== PDDC1 Uncharacterized protein, Gallus gallus [A0A1D5P8M2] ==

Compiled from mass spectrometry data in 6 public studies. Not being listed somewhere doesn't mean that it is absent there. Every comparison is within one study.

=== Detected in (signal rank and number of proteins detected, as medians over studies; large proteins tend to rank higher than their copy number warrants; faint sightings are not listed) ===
- brain; rank 2000 of 6300 (1 study)
- DT40 cells; rank 2600 of 5100 (2 studies, 2400 to 2700)
- midbrain; rank 3000 of 5800 (1 study)
- chondrogenic micromass culture; rank 3100 of 5900 (1 study)
- bursa of Fabricius (Gallus gallus with Reticuloendotheliosis virus); rank 3200 of 5600 (1 study)